## Pan2, PAN2-PAN3 deadenylation complex catalytic subunit Pan2, Rattus norvegicus

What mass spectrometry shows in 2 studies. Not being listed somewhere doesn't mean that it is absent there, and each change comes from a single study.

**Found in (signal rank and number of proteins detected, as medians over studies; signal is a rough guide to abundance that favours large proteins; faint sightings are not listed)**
• heart primordium; no. 3600 of 7200 (1 study)
• primitive heart tube; no. 4600 of 7100 (1 study)
• INS-1E cells; no. 5900 of 10000 (1 study)